## RNASEK (Uncharacterized protein), Gallus gallus [A0A3Q2UHF0]

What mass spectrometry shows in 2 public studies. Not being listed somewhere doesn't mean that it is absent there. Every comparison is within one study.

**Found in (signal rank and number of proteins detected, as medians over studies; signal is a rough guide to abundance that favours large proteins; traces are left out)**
brain [#1400 of 6300 (1 study)]
chondrogenic micromass culture [#2500 of 5900 (1 study)]

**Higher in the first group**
chondrogenic micromass cultures from chicken embryonic limb bud chondroprogenitor cells; day 15 vs day 1 of chondrogenic culture: 1.9x (n=3)